**Pseudomonas putida Integration host factor subunit beta (ihfB)**

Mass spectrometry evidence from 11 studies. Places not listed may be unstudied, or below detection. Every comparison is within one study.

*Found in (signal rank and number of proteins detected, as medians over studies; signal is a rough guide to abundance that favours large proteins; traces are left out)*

- cultured cells; no. 1200 of 2100 (10 studies, middle half 920 to 1400)

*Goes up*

- glucose with acetate vs glucose alone, in Pseudomonas putida KT2440 wild-type strain cultures: 2.5× (n=3)
- 30 mM NaF vs no NaF in PP_3125 deletion, in Pseudomonas putida KT2440 cells in early exponential growth: 1.6× (n=3)

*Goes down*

- isoprenol vs no isoprenol, in Pseudomonas putida KT2440 strain HGL0638 cultured in M9 glucose medium: 2.6× (n=3)
- CRISPRi PP_0368+PP_0751+PP_4189 vs control strain, in Pseudomonas putida KT2440 CRISPRi strains engineered for isoprenol production: 3.9× (n=3)
- 50 uM PQQ vs DMSO, start-phase culture, in Pseudomonas putida KT2440 cells: 1.8× (n=4)